## ZNG1C – Zinc-regulated GTPase metalloprotein activator 1C in Homo sapiens [Q5JTY5]

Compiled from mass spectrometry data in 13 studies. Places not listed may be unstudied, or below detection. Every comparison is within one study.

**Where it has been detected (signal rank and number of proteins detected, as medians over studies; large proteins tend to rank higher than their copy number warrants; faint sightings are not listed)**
  OVCAR-8 cells	no. 1200 of 6000 (1 study)
  MDA-MB-468 cells	no. 3000 of 5600 (1 study)
  Kasumi-1 cells	no. 2800 of 4200 (1 study)
  BT-474 cells	no. 3300 of 5600 (1 study)
  HCT116 cells	no. 3000 of 4500 (3 studies, 2200 to 4000)
  T47D cells	no. 3400 of 5600 (1 study)
  SK-BR-3 cells	no. 3400 of 5600 (1 study)
  293T cells (Homo sapiens with Severe acute respiratory syndrome coronavirus 2)	no. 4000 of 7600 (1 study)
  SUM159PT cells	no. 3500 of 5600 (1 study)
  ovarian clear cell carcinoma cells	no. 3700 of 6100 (1 study)
  293T cells	no. 4100 of 7600 (1 study)
  MDA-MB-231-LM2 cells	no. 3700 of 5600 (1 study)
  Huh7 cells	no. 4300 of 7600 (1 study)
  Huh7 cells (Homo sapiens with Severe acute respiratory syndrome coronavirus 2)	no. 4300 of 7600 (1 study)
  HFFF-TERT fibroblasts (Homo sapiens with human cytomegalovirus)	no. 3800 of 5800 (1 study)
  colon cancer cells	no. 3900 of 6100 (1 study)
  KBM-7 cells	no. 4400 of 7500 (1 study)

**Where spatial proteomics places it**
  cytosol	SGBS preadipocytes

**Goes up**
  human K029A melanoma cells | chronic BRAF-inhibitor resistant vs parental, both DMSO-treated | 3-fold (n=3)